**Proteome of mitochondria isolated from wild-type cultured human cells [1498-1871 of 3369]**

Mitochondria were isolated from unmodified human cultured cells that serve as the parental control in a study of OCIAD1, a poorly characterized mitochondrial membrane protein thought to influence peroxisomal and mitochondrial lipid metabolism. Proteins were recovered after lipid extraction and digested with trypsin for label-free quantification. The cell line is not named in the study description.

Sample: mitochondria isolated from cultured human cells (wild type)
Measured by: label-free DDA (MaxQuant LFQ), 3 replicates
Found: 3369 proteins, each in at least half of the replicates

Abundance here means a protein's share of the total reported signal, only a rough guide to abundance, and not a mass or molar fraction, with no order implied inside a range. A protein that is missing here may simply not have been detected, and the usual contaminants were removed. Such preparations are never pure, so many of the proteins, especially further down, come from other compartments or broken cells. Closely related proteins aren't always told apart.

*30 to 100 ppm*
Aladin (AAAS); usual location: nucleus and nuclear pore complex
4-aminobutyrate aminotransferase, mitochondrial (ABAT); usual location: mitochondrion
ATP-dependent translocase ABCB1 (ABCB1); usual location: cell membrane and apical cell membrane
Multidrug resistance-associated protein 1 (ABCC1); usual location: cell membrane and basolateral cell membrane
Acetyl-CoA carboxylase 1 (ACACA); usual location: cytoplasm and cytosol
Isobutyryl-CoA dehydrogenase, mitochondrial (ACAD8); usual location: mitochondrion
Lysosomal acid phosphatase (ACP2); usual location: lysosome
Alpha-actinin-1 (ACTN1); usual location: cytoplasm and cytoskeleton
Gamma-adducin (ADD3); usual location: cytoplasm and cytoskeleton
Adenylosuccinate lyase (ADSL)
Adenosylhomocysteinase (AHCY); usual location: cytoplasm and melanosome
S-adenosylhomocysteine hydrolase-like protein 1 (AHCYL1); usual location: endoplasmic reticulum and cytoplasm
Aminoacyl tRNA synthase complex-interacting multifunctional protein 1 (AIMP1); usual location: nucleus and cytoplasm
Aldo-keto reductase family 1 member B1 (AKR1B1); usual location: cytoplasm
Chitobiosyldiphosphodolichol beta-mannosyltransferase (ALG1); usual location: endoplasmic reticulum
Alpha-1,3/1,6-mannosyltransferase ALG2 (ALG2); usual location: endoplasmic reticulum
Angiomotin (AMOT); usual location: cell junction and tight junction
Ankyrin-3 (ANK3); usual location: cytoplasm and cytoskeleton
Acidic leucine-rich nuclear phosphoprotein 32 family member A (ANP32A); usual location: nucleus and cytoplasm
Acidic leucine-rich nuclear phosphoprotein 32 family member B (ANP32B); usual location: nucleus and cytoplasm
Anthrax toxin receptor 1 (ANTXR1); usual location: cell membrane and cell projection
Annexin A11 (ANXA11); usual location: cytoplasm and melanosome
Annexin A6 (ANXA6); usual location: cytoplasm and melanosome
AP-1 complex subunit mu-1 (AP1M1); usual location: Golgi and cytoplasmic vesicle
DNA repair nuclease/redox regulator APEX1 (APEX1); usual location: nucleus and nucleolus
Amyloid beta precursor like protein 2 (APLP2); usual location: cell membrane and nucleus
Arfaptin-1 (ARFIP1); usual location: Golgi
Rho guanine nucleotide exchange factor 1 (ARHGEF1); usual location: cytoplasm and membrane
ADP-ribosylation factor-like protein 15 (ARL15)
Armadillo repeat-containing X-linked protein 3 (ARMCX3); usual location: mitochondrion and cytoplasm
Actin-related protein 2/3 complex subunit 1B (ARPC1B); usual location: cytoplasm and cytoskeleton
Actin-related protein 2/3 complex subunit 3 (ARPC3); usual location: cytoplasm and cytoskeleton
Actin-related protein 2/3 complex subunit 5 (ARPC5); usual location: cytoplasm and cytoskeleton
Arylsulfatase B (ARSB); usual location: lysosome and cell surface
Atlastin-2 (ATL2); usual location: endoplasmic reticulum
Plasma membrane calcium-transporting ATPase 4 (ATP2B4); usual location: cell membrane and cell projection
V-type proton ATPase 116 kDa subunit a 2 (ATP6V0A2); usual location: cell membrane and endosome membrane
V-type proton ATPase subunit C 1 (ATP6V1C1); usual location: cytoplasmic vesicle and secretory vesicle
Beta-1,3-glucosyltransferase (B3GLCT); usual location: endoplasmic reticulum
BAG family molecular chaperone regulator 2 (BAG2)
BAR/IMD domain-containing adapter protein 2 (BAIAP2); usual location: cytoplasm and membrane
Bcl-2 homologous antagonist/killer (BAK1); usual location: mitochondrion
Bcl-2-like protein 13 (BCL2L13); usual location: mitochondrion and nucleus
Bcl-2-associated transcription factor 1 (BCLAF1); usual location: cytoplasm and nucleus
BolA-like protein 3 (BOLA3); usual location: mitochondrion
Golgi-resident adenosine 3',5'-bisphosphate 3'-phosphatase (BPNT2); usual location: Golgi
Transcription factor BTF3 homolog 4 (BTF3L4)
C2 domain-containing protein 2 (C2CD2); usual location: membrane
Voltage-dependent calcium channel subunit alpha-2/delta-1 (CACNA2D1); usual location: membrane and cell membrane
Multifunctional protein CAD (CAD); usual location: cytoplasm and nucleus
Calcium/calmodulin-dependent protein kinase type II subunit gamma (CAMK2G); usual location: sarcoplasmic reticulum membrane
Adenylyl cyclase-associated protein 1 (CAP1); usual location: cell membrane
Caprin-1 (CAPRIN1); usual location: cytoplasm and cytoplasmic ribonucleoprotein granule
Caveolae-associated protein 1 (CAVIN1); usual location: membrane and caveola
Carbonyl reductase [NADPH] 1 (CBR1); usual location: cytoplasm
Leucine-rich repeat transmembrane protein CCDC168 (CCDC168); usual location: membrane
Coiled-coil domain-containing protein 8 (CCDC8); usual location: cytoplasm and cytoskeleton
Vacuolar fusion protein CCZ1 homolog (CCZ1/CCZ1B); usual location: lysosome
Leukocyte surface antigen CD47 (CD47); usual location: cell membrane
Cell division control protein 42 homolog (CDC42); usual location: cell membrane and cytoplasm
Mitochondrial tRNA methylthiotransferase CDK5RAP1 (CDK5RAP1); usual location: mitochondrion
Threonylcarbamoyladenosine tRNA methylthiotransferase (CDKAL1); usual location: endoplasmic reticulum
Cingulin (CGN); usual location: cell junction and tight junction
Mitochondrial intermembrane space import and assembly protein 40 (CHCHD4); usual location: mitochondrion
Coiled-coil-helix-coiled-coil-helix domain-containing protein 7 (CHCHD7); usual location: mitochondrion
Cytoskeleton-associated protein 5 (CKAP5); usual location: cytoplasm and cytoskeleton
H(+)/Cl(-) exchange transporter 7 (CLCN7); usual location: lysosome
Clathrin light chain A (CLTA); usual location: cytoplasmic vesicle membrane and membrane
Calponin-3 (CNN3)
Metal transporter CNNM3 (CNNM3); usual location: cell membrane
Cytochrome c oxidase assembly factor 4 homolog, mitochondrial (COA4); usual location: mitochondrion
Collagen alpha-2(IV) chain (COL4A2); usual location: secreted and extracellular space
Ubiquinone biosynthesis protein COQ9, mitochondrial (COQ9); usual location: mitochondrion
Cytochrome c oxidase copper chaperone (COX17); usual location: mitochondrion and cytoplasm
Peroxisomal carnitine O-octanoyltransferase (CROT); usual location: peroxisome
Casein kinase I isoform gamma-2 (CSNK1G2/CSNK1G3/CSNK1G1); usual location: cytoplasm and cell cortex
Casein kinase II subunit alpha (CSNK2A1/CSNK2A3); usual location: nucleus
Cysteine and glycine-rich protein 1 (CSRP1); usual location: nucleus
Cytoplasmic FMR1-interacting protein 2 (CYFIP2); usual location: cytoplasm and nucleus
Dolichyl-diphosphooligosaccharide--protein glycosyltransferase subunit DAD1 (DAD1); usual location: endoplasmic reticulum
Dephospho-CoA kinase domain-containing protein (DCAKD)
ATP-dependent RNA helicase DDX19A (DDX19A/DDX19B); usual location: cytoplasm and nucleus
Sphingolipid delta(4)-desaturase DES1 (DEGS1); usual location: mitochondrion and endoplasmic reticulum
Delta(24)-sterol reductase (DHCR24); usual location: endoplasmic reticulum and Golgi
Disks large homolog 3 (DLG3)
ATP synthase subunit s, mitochondrial (DMAC2L); usual location: mitochondrion
DnaJ homolog subfamily C member 9 (DNAJC9); usual location: nucleus and cytoplasm
Dynamin-1-like protein (DNM1L); usual location: cytoplasm and cytosol
Dynamin-2 (DNM2); usual location: cytoplasm and cytoskeleton
Dedicator of cytokinesis protein 11 (DOCK11)
Protein C-mannosyl-transferase DPY19L1 (DPY19L1); usual location: endoplasmic reticulum
Dihydropyrimidinase-related protein 2 (DPYSL2); usual location: cytoplasm and cytosol
Developmentally-regulated GTP-binding protein 1 (DRG1); usual location: nucleus and cytoplasm
Destrin (DSTN)
Dynein light chain 1, cytoplasmic (DYNLL1); usual location: cytoplasm and cytoskeleton
Early endosome antigen 1 (EEA1); usual location: cytoplasm and early endosome membrane
Ephrin-B2 (EFNB2); usual location: cell membrane and cell junction
Etoposide-induced protein 2.4 homolog (EI24); usual location: nucleus and cytoplasm
Eukaryotic translation initiation factor 1A, X-chromosomal (EIF1AX/EIF1AY); usual location: cytoplasm
Eukaryotic translation initiation factor 3 subunit A (EIF3A); usual location: cytoplasm
Eukaryotic translation initiation factor 3 subunit C (EIF3C/EIF3CL); usual location: cytoplasm
Eukaryotic translation initiation factor 3 subunit E (EIF3E); usual location: cytoplasm and nucleus
Eukaryotic translation initiation factor 3 subunit H (EIF3H); usual location: cytoplasm
ER membrane protein complex subunit 4 (EMC4); usual location: endoplasmic reticulum
Protein enabled homolog (ENAH); usual location: cytoplasm and cytoskeleton
Endonuclease G, mitochondrial (ENDOG); usual location: mitochondrion
Epsin-2 (EPN2); usual location: cytoplasm and cytoplasmic vesicle
Endoplasmic reticulum aminopeptidase 1 (ERAP1); usual location: endoplasmic reticulum
Erbin (ERBIN); usual location: cell junction and hemidesmosome
Enhancer of rudimentary homolog (ERH); usual location: nucleus
Endoplasmic reticulum lectin 1 (ERLEC1); usual location: endoplasmic reticulum
Endoplasmic reticulum metallopeptidase 1 (ERMP1); usual location: endoplasmic reticulum
Extended synaptotagmin-2 (ESYT2); usual location: cell membrane and endoplasmic reticulum
Persulfide dioxygenase ETHE1, mitochondrial (ETHE1); usual location: cytoplasm and nucleus
Exocyst complex component 6 (EXOC6); usual location: cytoplasm and perinuclear region
Exocyst complex component 8 (EXOC8); usual location: cytoplasm and perinuclear region
Uncharacterized protein FAM241A (FAM241A); usual location: membrane
rRNA 2'-O-methyltransferase fibrillarin (FBL); usual location: nucleus and nucleolus
Ferredoxin-2, mitochondrial (FDX2); usual location: mitochondrion
Flap endonuclease 1 (FEN1); usual location: nucleus and nucleolus
Fermitin family homolog 2 (FERMT2); usual location: cytoplasm and cell cortex
Peptidyl-prolyl cis-trans isomerase FKBP4 (FKBP4); usual location: cytoplasm and cytosol
Peptidyl-prolyl cis-trans isomerase FKBP9 (FKBP9); usual location: endoplasmic reticulum
FAD synthase (FLAD1); usual location: mitochondrion and cytoplasm
Filamin-B (FLNB); usual location: cytoplasm and cell cortex
Choline/ethanolamine transporter FLVCR1 (FLVCR1); usual location: cell membrane and mitochondrion
Fragile X messenger ribonucleoprotein 1 (FMR1); usual location: cytoplasm and cytoplasmic ribonucleoprotein granule
FAD-dependent oxidoreductase domain-containing protein 2 (FOXRED2); usual location: endoplasmic reticulum
Folylpolyglutamate synthase, mitochondrial (FPGS); usual location: mitochondrion and cytoplasm
Ferritin heavy chain (FTH1); usual location: cytoplasm and lysosome
Tissue alpha-L-fucosidase (FUCA1); usual location: lysosome
Tyrosine-protein kinase Fyn (FYN); usual location: cytoplasm and nucleus
Gamma-aminobutyric acid receptor-associated protein-like 2 (GABARAPL2); usual location: cytoplasmic vesicle and autophagosome
Gem-associated protein 4 (GEMIN4); usual location: cytoplasm and nucleus
Glycosylated lysosomal membrane protein (GLMP); usual location: lysosome
Lactoylglutathione lyase (GLO1)
Golgin subfamily B member 1 (GOLGB1); usual location: Golgi
Golgi phosphoprotein 3 (GOLPH3); usual location: Golgi and mitochondrion
Golgi SNAP receptor complex member 2 (GOSR2); usual location: Golgi and endoplasmic reticulum
Phospholipid hydroperoxide glutathione peroxidase GPX4 (GPX4); usual location: mitochondrion and cytoplasm
GrpE protein homolog 2, mitochondrial (GRPEL2); usual location: mitochondrion
Glycogen synthase kinase-3 alpha (GSK3A)
Glycogen synthase kinase-3 beta (GSK3B); usual location: cytoplasm and nucleus
Maleylacetoacetate isomerase (GSTZ1); usual location: cytoplasm
General transcription factor II-I (GTF2I); usual location: cytoplasm and nucleus
Beta-glucuronidase (GUSB); usual location: lysosome
Histone H1.3 (H1-3); usual location: nucleus and chromosome
Hepatocyte growth factor-regulated tyrosine kinase substrate (HGS); usual location: cytoplasm and early endosome membrane
Signal peptide peptidase (HM13); usual location: endoplasmic reticulum and membrane
High mobility group protein B3 (HMGB3); usual location: nucleus and chromosome
Heterogeneous nuclear ribonucleoprotein A0 (HNRNPA0); usual location: nucleus
Heterogeneous nuclear ribonucleoprotein D0 (HNRNPD); usual location: nucleus and cytoplasm
Heterogeneous nuclear ribonucleoprotein D-like (HNRNPDL); usual location: nucleus and cytoplasm
Heterogeneous nuclear ribonucleoprotein L (HNRNPL); usual location: nucleus and nucleoplasm
Heterogeneous nuclear ribonucleoprotein U-like protein 1 (HNRNPUL1); usual location: nucleus
Heparan sulfate 2-O-sulfotransferase 1 (HS2ST1); usual location: Golgi
(3R)-3-hydroxyacyl-CoA dehydrogenase (HSD17B8); usual location: mitochondrion
Isopentenyl-diphosphate Delta-isomerase 1 (IDI1); usual location: peroxisome
Insulin-like growth factor 1 receptor (IGF1R); usual location: cell membrane
Inosine-5'-monophosphate dehydrogenase 2 (IMPDH2); usual location: cytoplasm and nucleus
Insulin receptor (INSR); usual location: cell membrane and late endosome
Integrin alpha-1 (ITGA1); usual location: membrane
Integrin alpha-5 (ITGA5); usual location: cell membrane and cell junction
Inositol 1,4,5-trisphosphate-gated calcium channel ITPR1 (ITPR1); usual location: endoplasmic reticulum and cytoplasmic vesicle
Inositol 1,4,5-trisphosphate-gated calcium channel ITPR3 (ITPR3); usual location: endoplasmic reticulum and cytoplasmic vesicle
Tyrosine-protein kinase JAK1 (JAK1); usual location: endomembrane system
Junctional adhesion molecule C (JAM3); usual location: cell membrane and cell junction
Far upstream element-binding protein 2 (KHSRP); usual location: nucleus and cytoplasm
Serine beta-lactamase-like protein LACTB, mitochondrial (LACTB); usual location: mitochondrion
Laminin subunit beta-1 (LAMB1); usual location: secreted and extracellular space
Laminin subunit beta-2 (LAMB2); usual location: secreted and extracellular space
Plastin-2 (LCP1); usual location: cytoplasm and cytoskeleton
Lysosomal acid lipase/cholesteryl ester hydrolase (LIPA); usual location: lysosome
LLGL scribble cell polarity complex component 2 (LLGL2); usual location: cytoplasm
Lysosomal cobalamin transport escort protein LMBD1 (LMBRD1); usual location: endoplasmic reticulum and lysosome
Prelamin-A/C (LMNA); usual location: nucleus and nucleoplasm
Lamin-B2 (LMNB2); usual location: nucleus
Acyl-CoA:lysophosphatidylglycerol acyltransferase 1 (LPGAT1); usual location: endoplasmic reticulum
Volume-regulated anion channel subunit LRRC8A (LRRC8A); usual location: cell membrane and lysosome
Acyl-protein thioesterase 1 (LYPLA1); usual location: cytoplasm and cell membrane
Lysophospholipase-like protein 1 (LYPLAL1); usual location: cytoplasm and cytosol
Mitochondrial antiviral-signaling protein (MAVS); usual location: mitochondrion and peroxisome
Acyl-coenzyme A thioesterase MBLAC2 (MBLAC2); usual location: endoplasmic reticulum and cell membrane
Mitochondrial calcium uniporter regulator 1 (MCUR1); usual location: mitochondrion
MTOR-associated protein MEAK7 (MEAK7); usual location: membrane and cytoplasm
Enoyl-[acyl-carrier-protein] reductase, mitochondrial (MECR); usual location: mitochondrion and cytoplasm
Methionine aminopeptidase 1 (METAP1); usual location: cytoplasm
Malonyl-CoA decarboxylase, mitochondrial (MLYCD); usual location: cytoplasm and mitochondrion
MAGUK p55 subfamily member 2 (MPP2); usual location: cytoplasm and cytoskeleton
Myosin phosphatase Rho-interacting protein (MPRIP); usual location: cytoplasm and cytoskeleton
Double-strand break repair protein MRE11 (MRE11); usual location: nucleus and chromosome
Transcription termination factor 3, mitochondrial (MTERF3); usual location: mitochondrion
Transcription termination factor 4, mitochondrial (MTERF4); usual location: mitochondrion
5-formyltetrahydrofolate cyclo-ligase (MTHFS); usual location: cytoplasm
Translation initiation factor IF-3, mitochondrial (MTIF3); usual location: mitochondrion
Mitochondrial transcription rescue factor 1 (MTRES1); usual location: mitochondrion
Metaxin-3 (MTX3); usual location: mitochondrion
Alpha-N-acetylglucosaminidase (NAGLU); usual location: lysosome
Alpha-soluble NSF attachment protein (NAPA); usual location: cell membrane
Condensin complex subunit 2 (NCAPH); usual location: nucleus and cytoplasm
Protein NCBP2AS2 (NCBP2AS2)
Nck-associated protein 1 (NCKAP1); usual location: cell membrane and cell projection
NADH dehydrogenase [ubiquinone] 1 alpha subcomplex subunit 1 (NDUFA1); usual location: mitochondrion
Sialidase-1 (NEU1); usual location: lysosome and cell membrane
Merlin (NF2); usual location: cell projection and filopodium membrane
NF-X1-type zinc finger protein NFXL1 (NFXL1); usual location: membrane
Na(+)/H(+) exchange regulatory cofactor NHE-RF1 (NHERF1); usual location: cytoplasm and apical cell membrane
Deaminated glutathione amidase (NIT1); usual location: mitochondrion and cytoplasm
Neuropilin-1 (NRP1); usual location: secreted and mitochondrion
5'-nucleotidase domain-containing protein 3 (NT5DC3)
Nuclear migration protein nudC (NUDC); usual location: cytoplasm and cytoskeleton
ADP-ribose pyrophosphatase, mitochondrial (NUDT9); usual location: mitochondrion
Nuclear pore complex protein Nup107 (NUP107); usual location: nucleus and nuclear pore complex
Nuclear pore complex protein Nup155 (NUP155); usual location: nucleus and nuclear pore complex
Nuclear pore complex protein Nup214 (NUP214); usual location: nucleus and nuclear pore complex
Nucleoporin NUP35 (NUP35); usual location: nucleus and nuclear pore complex
Nucleoporin Nup43 (NUP43); usual location: chromosome and centromere
Nucleoporin p58/p45 (NUP58); usual location: nucleus and nuclear pore complex
Nuclear pore complex protein Nup88 (NUP88); usual location: nucleus and nuclear pore complex
Nuclear pore complex protein Nup93 (NUP93); usual location: nucleus and nuclear pore complex
Obg-like ATPase 1 (OLA1); usual location: cytoplasm and nucleus
ORM1-like protein 3 (ORMDL3); usual location: endoplasmic reticulum
3-oxoacyl-[acyl-carrier-protein] synthase, mitochondrial (OXSM); usual location: mitochondrion
Endoplasmic reticulum protein SC65 (P3H4); usual location: endoplasmic reticulum
Paralemmin-1 (PALM); usual location: cell membrane and cell projection
Pre-B-cell leukemia transcription factor-interacting protein 1 (PBXIP1); usual location: cytoplasm and cytoskeleton
Propionyl-CoA carboxylase beta chain, mitochondrial (PCCB); usual location: mitochondrion
Proliferating cell nuclear antigen (PCNA); usual location: nucleus
Programmed cell death 6-interacting protein (PDCD6IP); usual location: cytoplasm and cytosol
PDZ and LIM domain protein 1 (PDLIM1); usual location: cytoplasm and cytoskeleton
PDZ domain-containing protein 11 (PDZD11); usual location: secreted and cytoplasm
Peroxisomal trans-2-enoyl-CoA reductase (PECR); usual location: peroxisome
Peroxisome assembly protein 26 (PEX26); usual location: peroxisome
ATP-dependent 6-phosphofructokinase, platelet type (PFKP); usual location: cytoplasm
Phosphatidylinositol 4-kinase alpha (PI4KA); usual location: cytoplasm and cell membrane
GPI-anchor transamidase component PIGT (PIGT); usual location: endoplasmic reticulum
Peptidyl-prolyl cis-trans isomerase NIMA-interacting 1 (PIN1); usual location: nucleus and cytoplasm
Phosphatidylinositol 5-phosphate 4-kinase type-2 alpha (PIP4K2A); usual location: cell membrane and nucleus
Phosphatidylinositol 5-phosphate 4-kinase type-2 beta (PIP4K2B); usual location: endoplasmic reticulum and cell membrane
Plakophilin-4 (PKP4); usual location: cell junction and desmosome
Pyridoxine-5'-phosphate oxidase (PNPO)
Protein O-glucosyltransferase 1 (POGLUT1); usual location: endoplasmic reticulum
DNA polymerase subunit gamma-1 (POLG); usual location: mitochondrion
Protein O-mannose kinase (POMK); usual location: endoplasmic reticulum
Inorganic pyrophosphatase (PPA1); usual location: cytoplasm
Liprin-alpha-1 (PPFIA1); usual location: cytoplasm and cell cortex
Serine/threonine-protein phosphatase 2A catalytic subunit alpha isoform (PPP2CA); usual location: cytoplasm and nucleus
Peroxiredoxin-6 (PRDX6); usual location: cytoplasm and lysosome
cAMP-dependent protein kinase type I-alpha regulatory subunit (PRKAR1A); usual location: cell membrane
cAMP-dependent protein kinase type II-alpha regulatory subunit (PRKAR2A); usual location: cytoplasm and cell membrane
Mitochondrial ribonuclease P catalytic subunit (PRORP); usual location: mitochondrion
Ribose-phosphate pyrophosphokinase 2 (PRPS2)
Protein PRRC2C (PRRC2C); usual location: cytoplasm and stress granule
Proteasome subunit alpha type-1 (PSMA1); usual location: cytoplasm and nucleus
Proteasome subunit alpha type-7 (PSMA7); usual location: cytoplasm and nucleus
Proteasome subunit beta type-2 (PSMB2); usual location: cytoplasm and nucleus
26S proteasome non-ATPase regulatory subunit 11 (PSMD11); usual location: nucleus and cytoplasm
26S proteasome non-ATPase regulatory subunit 3 (PSMD3)
Prostaglandin E synthase 3 (PTGES3); usual location: cytoplasm
Prostaglandin reductase 3 (PTGR3); usual location: peroxisome
Receptor-type tyrosine-protein phosphatase gamma (PTPRG); usual location: membrane
Peptidyl-tRNA hydrolase (PTRH1)
Peroxisomal membrane protein 2 (PXMP2); usual location: peroxisome
Sulfhydryl oxidase 2 (QSOX2); usual location: membrane and secreted
Queuine tRNA-ribosyltransferase accessory subunit 2 (QTRT2); usual location: cytoplasm and mitochondrion
Prenylated Rab acceptor protein 1 (RABAC1); usual location: cell membrane and cytoplasm
Rab-like protein 3 (RABL3)
Rac GTPase-activating protein 1 (RACGAP1); usual location: nucleus and cytoplasm
mRNA export factor RAE1 (RAE1); usual location: cytoplasm and nucleus
Probable arginine--tRNA ligase, mitochondrial (RARS2); usual location: mitochondrion
Histone-binding protein RBBP4 (RBBP4); usual location: nucleus and chromosome
RNA-binding protein 3 (RBM3); usual location: nucleus and cytoplasm
Receptor expression-enhancing protein 5 (REEP5); usual location: endoplasmic reticulum and sarcoplasmic reticulum membrane
Reticulophagy regulator 3 (RETREG3); usual location: endoplasmic reticulum
Raftlin (RFTN1); usual location: cell membrane and cytoplasm
Rho-related GTP-binding protein RhoB (RHOB); usual location: late endosome membrane and cell membrane
Protein XRP2 (RP2); usual location: cell membrane and cell projection
Replication protein A 14 kDa subunit (RPA3); usual location: nucleus
Pseudouridylate synthase RPUSD4, mitochondrial (RPUSD4); usual location: mitochondrion and nucleus
Ras-related protein R-Ras2 (RRAS2); usual location: cell membrane and Golgi
Ras suppressor protein 1 (RSU1)
RuvB-like 2 (RUVBL2); usual location: nucleus and nucleoplasm
Ribosome maturation protein SBDS (SBDS); usual location: cytoplasm and nucleus
Secretory carrier-associated membrane protein 1 (SCAMP1); usual location: Golgi and recycling endosome membrane
Protein SEC13 homolog (SEC13); usual location: cytoplasmic vesicle and copii-coated vesicle membrane
Protein transport protein Sec24C (SEC24C); usual location: cytoplasmic vesicle and copii-coated vesicle membrane
Translocation protein SEC62 (SEC62); usual location: endoplasmic reticulum
Nucleoporin SEH1 (SEH1L); usual location: chromosome and centromere
Selenoprotein F (SELENOF); usual location: endoplasmic reticulum
Vesicle transport protein SFT2C (SFT2D3); usual location: membrane
Sideroflexin-2 (SFXN2); usual location: mitochondrion
NAD-dependent protein deacetylase sirtuin-3, mitochondrial (SIRT3); usual location: mitochondrion
Superkiller complex protein 3 (SKIC3); usual location: cytoplasm and nucleus
Mitochondrial carnitine/acylcarnitine carrier protein (SLC25A20); usual location: mitochondrion
Mitochondrial 2-oxodicarboxylate carrier (SLC25A21); usual location: mitochondrion
Long-chain fatty acid transport protein 2 (SLC27A2); usual location: endoplasmic reticulum and peroxisome
Long-chain fatty acid transport protein 4 (SLC27A4); usual location: endoplasmic reticulum
Equilibrative nucleoside transporter 1 (SLC29A1); usual location: basolateral cell membrane and apical cell membrane
Proton-coupled zinc antiporter SLC30A1 (SLC30A1); usual location: cell membrane and basolateral cell membrane
Zinc transporter 7 (SLC30A7); usual location: Golgi and cytoplasmic vesicle
Zinc transporter ZIP10 (SLC39A10); usual location: cell membrane and apical cell membrane
Metal cation symporter ZIP14 (SLC39A14); usual location: cell membrane and apical cell membrane
Choline transporter-like protein 1 (SLC44A1); usual location: cell membrane and mitochondrion
Anion exchange protein 2 (SLC4A2); usual location: apical cell membrane and basolateral cell membrane
Sodium bicarbonate cotransporter 3 (SLC4A7); usual location: basolateral cell membrane and apical cell membrane
Sodium-dependent multivitamin transporter (SLC5A6); usual location: cell membrane and apical cell membrane
Structural maintenance of chromosomes protein 2 (SMC2); usual location: nucleus and cytoplasm
U5 small nuclear ribonucleoprotein 200 kDa helicase (SNRNP200); usual location: nucleus
Small nuclear ribonucleoprotein Sm D3 (SNRPD3); usual location: cytoplasm and cytosol
Small nuclear ribonucleoprotein E (SNRPE); usual location: cytoplasm and cytosol
Beta-1-syntrophin (SNTB1); usual location: cell membrane and sarcolemma
NHP2-like protein 1 (SNU13); usual location: nucleus and nucleolus
Sorting nexin-2 (SNX2); usual location: early endosome membrane and cell projection
Sorting nexin-3 (SNX3); usual location: early endosome and cytoplasmic vesicle
Sorbitol dehydrogenase (SORD); usual location: mitochondrion and cell projection
Signal peptidase complex subunit 3 (SPCS3); usual location: endoplasmic reticulum
Cytospin-B (SPECC1); usual location: nucleus and membrane
Mitochondrial inner membrane m-AAA protease component paraplegin (SPG7); usual location: mitochondrion
Protein spinster homolog 1 (SPNS1); usual location: lysosome and mitochondrion
Proto-oncogene tyrosine-protein kinase Src (SRC); usual location: cell membrane and mitochondrion
Hsc70-interacting protein (ST13/ST13P5); usual location: cytoplasm
STARD3 N-terminal-like protein (STARD3NL); usual location: late endosome membrane
StAR-related lipid transfer protein 7, mitochondrial (STARD7); usual location: mitochondrion
Double-stranded RNA-binding protein Staufen homolog 1 (STAU1); usual location: cytoplasm and rough endoplasmic reticulum
Metalloreductase STEAP3 (STEAP3); usual location: endosome membrane
Stromal interaction molecule 1 (STIM1); usual location: cell membrane and endoplasmic reticulum
Stathmin (STMN1); usual location: cytoplasm and cytoskeleton
Stomatin (STOM); usual location: cell membrane and cytoplasm
Serine-threonine kinase receptor-associated protein (STRAP); usual location: cytoplasm and nucleus
E3 ubiquitin-protein ligase CHIP (STUB1); usual location: cytoplasm and nucleus
Syntaxin-12 (STX12); usual location: endosome membrane and Golgi
Syntaxin-17 (STX17); usual location: endoplasmic reticulum and smooth endoplasmic reticulum membrane
Syntaxin-binding protein 2 (STXBP2)
Sulfite oxidase, mitochondrial (SUOX); usual location: mitochondrion
TATA-binding protein-associated factor 2N (TAF15); usual location: nucleus and cytoplasm
Tubulin-specific chaperone A (TBCA); usual location: cytoplasm and cytoskeleton
Transcription elongation factor, mitochondrial (TEFM); usual location: mitochondrion
Protein THEM6 (THEM6); usual location: secreted
Threonine synthase-like 1 (THNSL1)
Transmembrane 9 superfamily member 2 (TM9SF2); usual location: endosome membrane and Golgi
Transmembrane 9 superfamily member 3 (TM9SF3); usual location: membrane
Transmembrane protein 106B (TMEM106B); usual location: late endosome membrane and lysosome
Transmembrane protein 126A (TMEM126A); usual location: mitochondrion
Transmembrane protein 192 (TMEM192); usual location: lysosome and late endosome
Membralin (TMEM259); usual location: endoplasmic reticulum
Trimethyllysine dioxygenase, mitochondrial (TMLHE); usual location: mitochondrion
Tropomodulin-3 (TMOD3); usual location: cytoplasm and cytoskeleton
Protein O-mannosyl-transferase TMTC3 (TMTC3); usual location: membrane and endoplasmic reticulum
Tumor necrosis factor receptor superfamily member 10B (TNFRSF10B); usual location: membrane
DNA topoisomerase 1 (TOP1); usual location: nucleus and nucleolus
Trophoblast glycoprotein (TPBG); usual location: cell membrane
Translationally-controlled tumor protein (TPT1); usual location: cytoplasm
TraB domain-containing protein (TRABD)
Pseudouridylate synthase TRUB2, mitochondrial (TRUB2); usual location: mitochondrion
Tetratricopeptide repeat protein 13 (TTC13)
Tetratricopeptide repeat protein 7B (TTC7B); usual location: cytoplasm and cytosol
Tubulin alpha-1C chain (TUBA1C); usual location: cytoplasm and cytoskeleton
Twinkle mtDNA helicase (TWNK); usual location: mitochondrion
Non-receptor tyrosine-protein kinase TYK2 (TYK2)
Splicing factor U2AF 65 kDa subunit (U2AF2); usual location: nucleus
SUMO-conjugating enzyme UBC9 (UBE2I); usual location: nucleus and cytoplasm
Ufm1-specific protease 2 (UFSP2); usual location: endoplasmic reticulum and cytoplasm
Ubiquinol-cytochrome c reductase complex assembly factor 1 (UQCC1); usual location: mitochondrion and cytoplasmic vesicle
Ubiquinol-cytochrome-c reductase complex assembly factor 3 (UQCC3); usual location: mitochondrion
Ubiquinol-cytochrome c reductase complex assembly factor 4 (UQCC4); usual location: mitochondrion
Prefoldin subunit 3 (VBP1); usual location: cytoplasm and nucleus
Vitamin K epoxide reductase complex subunit 1-like protein 1 (VKORC1L1); usual location: endoplasmic reticulum
Intermembrane lipid transfer protein VPS13A (VPS13A); usual location: mitochondrion and endoplasmic reticulum
Serine/threonine-protein kinase VRK1 (VRK1); usual location: nucleus and cytoplasm
Vesicle transport through interaction with t-SNAREs homolog 1B (VTI1B); usual location: early endosome membrane and late endosome membrane
Wolframin (WFS1); usual location: endoplasmic reticulum and cytoplasmic vesicle
Exportin-1 (XPO1); usual location: cytoplasm and nucleus
14-3-3 protein eta (YWHAH)
Zinc finger CCCH-type antiviral protein 1 (ZC3HAV1); usual location: cytoplasm and nucleus